# DG 14:1_18:1

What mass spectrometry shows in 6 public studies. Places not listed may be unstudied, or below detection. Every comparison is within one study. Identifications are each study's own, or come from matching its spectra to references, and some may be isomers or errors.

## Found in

* blood plasma (Homo sapiens) [1 study]
* umbilical cord blood plasma (Homo sapiens) [1 study]
* MCF-7 cells (Homo sapiens) [1 study]
* T-47D cells (Homo sapiens) [1 study]
* A549 cells (Homo sapiens) [1 study]
* liver (Mus musculus) [1 study]
* liver tumor (Mus musculus) [1 study]
* white adipose tissue (Myotis lucifugus) [1 study]

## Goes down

* human MCF-7 breast cancer cells; giredestrant (1 nM, 7 days) vs DMSO: 1.9-fold (n=4)
* human MCF-7 breast cancer cells; palbociclib (200 nM, 7 days) vs DMSO: 2-fold (n=4)
* human MCF-7 breast cancer cells; giredestrant plus palbociclib (7 days) vs DMSO: 2.5-fold (n=4)